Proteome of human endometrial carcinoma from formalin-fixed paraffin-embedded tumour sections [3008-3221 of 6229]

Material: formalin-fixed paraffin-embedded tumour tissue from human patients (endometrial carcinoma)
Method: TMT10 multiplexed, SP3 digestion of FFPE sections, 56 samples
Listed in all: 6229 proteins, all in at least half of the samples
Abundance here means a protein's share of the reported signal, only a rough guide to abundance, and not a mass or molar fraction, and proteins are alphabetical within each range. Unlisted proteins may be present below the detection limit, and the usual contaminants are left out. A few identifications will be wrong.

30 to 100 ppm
Target of Nesh-SH3 (ABI3BP); Active breakpoint cluster region-related protein (ABR); Peroxisomal acyl-coenzyme A oxidase 1 (ACOX1); Disintegrin and metalloproteinase domain-containing protein 17 (ADAM17); RAC-beta serine/threonine-protein kinase (AKT2); Retinaldehyde dehydrogenase 3 (ALDH1A3); Ankyrin-2 (ANK2); Acidic leucine-rich nuclear phosphoprotein 32 family member E (ANP32E); AP-1 complex subunit sigma-1A (AP1S1); Apoptotic protease-activating factor 1 (APAF1); Apolipoprotein L1 (APOL1); Rho GTPase-activating protein 45 (ARHGAP45); Rho guanine nucleotide exchange factor 16 (ARHGEF16); AT-rich interactive domain-containing protein 2 (ARID2); Armadillo repeat-containing X-linked protein 2 (ARMCX2); BAR/IMD domain-containing adapter protein 2-like 1 (BAIAP2L1); Barrier-to-autointegration factor (BANF1); Protein bicaudal D homolog 2 (BICD2); Bridging integrator 3 (BIN3); Bone marrow stromal antigen 2 (BST2); Protein CASC3 (CASC3).
Coiled-coil domain-containing protein 25 (CCDC25); Girdin (CCDC88A); CD109 antigen (CD109); CD5 antigen-like (CD5L); CD9 antigen (CD9); Serine/threonine-protein kinase MRCK alpha (CDC42BPA); Phosphatidate cytidylyltransferase 2 (CDS2); Centrosomal protein of 131 kDa (CEP131); Centrosomal protein 43 (CEP43); Charged multivesicular body protein 3 (CHMP3); Chloride intracellular channel protein 6 (CLIC6); Calsyntenin-1 (CLSTN1); CCR4-NOT transcription complex subunit 11 (CNOT11); Cytochrome c oxidase assembly factor 3 homolog, mitochondrial (COA3); Conserved oligomeric Golgi complex subunit 2 (COG2); Conserved oligomeric Golgi complex subunit 7 (COG7); Collagen alpha-1(XXI) chain (COL21A1); Cytochrome c oxidase subunit 7A2-like, mitochondrial (COX7A2L); Cleavage stimulation factor subunit 1 (CSTF1); DNA damage-binding protein 2 (DDB2); Probable ATP-dependent RNA helicase DDX28 (DDX28).
DENN domain-containing protein 2B (DENND2B); Deoxyribose-phosphate aldolase (DERA); Dedicator of cytokinesis protein 9 (DOCK9); Dolichol-phosphate mannosyltransferase subunit 1 (DPM1); Dipeptidyl peptidase 2 (DPP7); Dysbindin (DTNBP1); EARP and GARP complex-interacting protein 1 (EIPR1); ER membrane protein complex subunit 8 (EMC8); Ectonucleoside triphosphate diphosphohydrolase 1 (ENTPD1); Exosome complex component RRP41 (EXOSC4); Fumarylacetoacetase (FAH); Protein NOXP20 (FAM114A1); Constitutive coactivator of PPAR-gamma-like protein 2 (FAM120C); L-fucose kinase (FCSK); FYVE, RhoGEF and PH domain-containing protein 4 (FGD4); Fructosamine-3-kinase (FN3K); UDP-glucose 4-epimerase (GALE); ADP-ribosylation factor-binding protein GGA3 (GGA3); Geranylgeranyl pyrophosphate synthase (GGPS1); Glutathione hydrolase 1 proenzyme (GGT1); Growth hormone-inducible transmembrane protein (GHITM).
Glia maturation factor gamma (GMFG); Guanine nucleotide-binding protein subunit alpha-11 (GNA11); Guanine nucleotide-binding protein G(i) subunit alpha-3 (GNAI3); Glucosamine-6-phosphate deaminase 1 (GNPDA1); Glutathione S-transferase Mu 2 (GSTM2); General transcription factor 3C polypeptide 3 (GTF3C3); Protein deacetylase HDAC6 (HDAC6); Haloacid dehalogenase-like hydrolase domain-containing 5 (HDHD5); Heat shock 70 kDa protein 12B (HSPA12B); Antiviral innate immune response effector IFIT1 (IFIT1); Immunoglobulin-binding protein 1 (IGBP1); Insulin-like growth factor-binding protein 3 (IGFBP3); Immunoglobulin kappa variable 3D-11 (IGKV3D-11); 2-hydroxyacyl-CoA lyase 2 (ILVBL); Insulin receptor substrate 1 (IRS1); Ubiquitin-like protein ISG15 (ISG15); Inter-alpha-trypsin inhibitor heavy chain H5 (ITIH5); Lysine-specific demethylase 2A (KDM2A); Uncharacterized protein KIAA1143 (KIAA1143); Acrosomal protein KIAA1210 (KIAA1210); Kinesin-like protein KIF1A (KIF1A).
Kinesin-like protein KIF21A (KIF21A); Histone-lysine N-methyltransferase 2A (KMT2A); Lipase maturation factor 2 (LMF2); Protein LSM14 homolog A (LSM14A); U6 snRNA-associated Sm-like protein LSm2 (LSM2); ADP-ribose glycohydrolase MACROD1 (MACROD1); Germinal-center associated nuclear protein (MCM3AP); Microfibrillar-associated protein 1 (MFAP1); Neprilysin (MME); 72 kDa type IV collagenase (MMP2); Mortality factor 4-like protein 2 (MORF4L2); M-phase phosphoprotein 8 (MPHOSPH8); rRNA methyltransferase 3, mitochondrial (MRM3); Large ribosomal subunit protein mL43 (MRPL43); Small ribosomal subunit protein uS17m (MRPS17); Ribosome-recycling factor, mitochondrial (MRRF); mRNA turnover protein 4 homolog (MRTO4); Bifunctional methylenetetrahydrofolate dehydrogenase/cyclohydrolase, mitochondrial (MTHFD2); Diphosphomevalonate decarboxylase (MVD); Unconventional myosin-If (MYO1F); Unconventional myosin-Vb (MYO5B).
N-alpha-acetyltransferase 10 (NAA10); NGFI-A-binding protein 2 (NAB2); Neurobeachin-like protein 2 (NBEAL2); Nicastrin (NCSTN); NADH dehydrogenase [ubiquinone] 1 beta subcomplex subunit 4 (NDUFB4); NADH dehydrogenase [ubiquinone] 1 beta subcomplex subunit 7 (NDUFB7); Nuclear factor 1 A-type (NFIA); Nuclear factor 1 C-type (NFIC); Nuclear transcription factor Y subunit beta (NFYB); 60S ribosomal export protein NMD3 (NMD3); Neurogenic locus notch homolog protein 3 (NOTCH3); NEDD8 ultimate buster 1 (NUB1); Iron-sulfur cluster transfer protein NUBPL (NUBPL); Nucleoporin NUP188 (NUP188); Nucleoporin Nup37 (NUP37); Nuclear pore complex protein Nup85 (NUP85); Nuclear transport factor 2 (NUTF2); Alpha-1-acid glycoprotein 1 (ORM1); Prolyl 4-hydroxylase subunit alpha-2 (P4HA2); 4'-phosphopantetheine phosphatase (PANK4); Bifunctional 3'-phosphoadenosine 5'-phosphosulfate synthase 2 (PAPSS2).
Pre-B-cell leukemia transcription factor 1 (PBX1); Pre-mRNA cleavage complex 2 protein Pcf11 (PCF11); [Pyruvate dehydrogenase [acetyl-transferring]]-phosphatase 1, mitochondrial (PDP1); Pyruvate dehydrogenase phosphatase regulatory subunit, mitochondrial (PDPR); Phosphorylase b kinase regulatory subunit beta (PHKB); Pleckstrin homology-like domain family B member 2 (PHLDB2); Pirin (PIR); 1-phosphatidylinositol 4,5-bisphosphate phosphodiesterase beta-3 (PLCB3); Pleckstrin homology domain-containing family A member 6 (PLEKHA6); Phosphomevalonate kinase (PMVK); Patatin-like phospholipase domain-containing protein 6 (PNPLA6); Protein O-glucosyltransferase 1 (POGLUT1); Liprin-beta-2 (PPFIBP2); Peptidyl-prolyl cis-trans isomerase E (PPIE); Protein phosphatase 1H (PPM1H); Serine/threonine-protein phosphatase PP1-alpha catalytic subunit (PPP1CA); Serine/threonine-protein phosphatase 4 regulatory subunit 1 (PPP4R1); Serine/threonine-protein phosphatase 6 catalytic subunit (PPP6C); Proline and serine-rich protein 2 (PROSER2); Paired mesoderm homeobox protein 1 (PRRX1); 26S proteasome non-ATPase regulatory subunit 10 (PSMD10).
PSME3-interacting protein (PSME3IP1); Pumilio homolog 3 (PUM3); Pyrroline-5-carboxylate reductase 3 (PYCR3); Rab11 family-interacting protein 5 (RAB11FIP5); Ras-related protein Rab-27A (RAB27A); Rab-like protein 6 (RABL6); Rap1 GTPase-GDP dissociation stimulator 1 (RAP1GDS1); Ras GTPase-activating protein 1 (RASA1); Serine hydrolase RBBP9 (RBBP9); RNA-binding protein 27 (RBM27); Retinol dehydrogenase 13 (RDH13); RAB11-binding protein RELCH (RELCH); Oligoribonuclease, mitochondrial (REXO2); MHC class II regulatory factor RFX1 (RFX1); DNA-binding protein RFX5 (RFX5); Regulator of G-protein signaling 10 (RGS10); GTP-binding protein Rheb (RHEB); Rhophilin-2 (RHPN2); Ribosomal oxygenase 1 (RIOX1); Ribosomal protein S6 kinase delta-1 (RPS6KC1); Myotubularin-related protein 5 (SBF1).
Splicing regulator SDE2 (SDE2); 45 kDa calcium-binding protein (SDF4); Epimerase family protein SDR39U1 (SDR39U1); Septin-5 (SEPTIN5); Histone-lysine N-methyltransferase SETD2 (SETD2); Serine hydroxymethyltransferase, cytosolic (SHMT1); Signal-induced proliferation-associated 1-like protein 1 (SIPA1L1); Tyrosine-protein phosphatase non-receptor type substrate 1 (SIRPA); Superkiller complex protein 8 (SKIC8); Mothers against decapentaplegic homolog 5 (SMAD5); Gamma-synuclein (SNCG); Small nuclear ribonucleoprotein-associated proteins B and B' (SNRPB); Small nuclear ribonucleoprotein Sm D3 (SNRPD3); Sp110 nuclear body protein (SP110); Spermatogenesis-associated protein 20 (SPATA20); Spermatogenesis-associated serine-rich protein 2 (SPATS2); S1 RNA-binding domain-containing protein 1 (SRBD1); Cohesin subunit SA-1 (STAG1); Serine/threonine-protein kinase 24 (STK24); STE20/SPS1-related proline-alanine-rich protein kinase (STK39); Small ubiquitin-related modifier 2 (SUMO2).
Serine/threonine-protein kinase TAO3 (TAOK3); Tubulin-specific chaperone C (TBCC); Thrombospondin-4 (THBS4); Putative divalent cation/proton antiporter TMEM165 (TMEM165); Thioredoxin-related transmembrane protein 2 (TMX2); TOM1-like protein 2 (TOM1L2); Gamma-tubulin complex component 2 (TUBGCP2); Gamma-tubulin complex component 3 (TUBGCP3); Ubiquitin-conjugating enzyme E2 J1 (UBE2J1); Putative E3 ubiquitin-protein ligase UBR7 (UBR7); Uridine 5'-monophosphate synthase (UMPS); RING finger protein unkempt homolog (UNK); Guanine nucleotide exchange factor VAV2 (VAV2); Vacuolar protein sorting-associated protein 45 (VPS45); Vacuolar protein sorting-associated protein 52 homolog (VPS52); Vacuolar protein sorting-associated protein 53 homolog (VPS53); WW domain-containing adapter protein with coiled-coil (WAC); WASH complex subunit 4 (WASHC4); WD repeat and HMG-box DNA-binding protein 1 (WDHD1); WD repeat-containing protein 5 (WDR5); Protein Wiz (WIZ).
Zinc finger protein 318 (ZNF318); DBIRD complex subunit ZNF326 (ZNF326); Zinc finger protein ZPR1 (ZPR1); Zinc finger ZZ-type and EF-hand domain-containing protein 1 (ZZEF1).